# Brat1 (Integrator complex assembly factor BRAT1) in Rattus norvegicus [D3ZSM9]

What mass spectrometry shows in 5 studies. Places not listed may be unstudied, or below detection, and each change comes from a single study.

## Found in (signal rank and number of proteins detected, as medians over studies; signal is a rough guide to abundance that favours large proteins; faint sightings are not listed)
INS-1E cells | #610 of 10000 (1 study)
ovary | #1300 of 2400 (1 study)
liver | #2200 of 4100 (1 study)
spermatocytes | #3000 of 4300 (1 study)
heart primordium | #3900 of 7200 (1 study)
primitive heart tube | #4600 of 7100 (1 study)

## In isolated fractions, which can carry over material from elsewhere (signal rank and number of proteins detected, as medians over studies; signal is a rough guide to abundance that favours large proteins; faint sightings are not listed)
INS-1E cells, cytoplasm | #390 of 6800 (1 study)
INS-1E cells, nucleus | #2700 of 9300 (1 study)

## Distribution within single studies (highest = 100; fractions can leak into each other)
fractions of INS-1E cells: cytoplasm 100, whole 45, nucleus 7, membranes 6

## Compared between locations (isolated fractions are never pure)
Rattus norvegicus INS-1E cells | cytoplasm vs total lysate | 1.7× higher (n=3)
Rattus norvegicus INS-1E cells | membrane fraction vs total lysate | 9.4× lower (n=3)
Rattus norvegicus INS-1E cells | nucleus vs total lysate | 6.5× lower (n=3)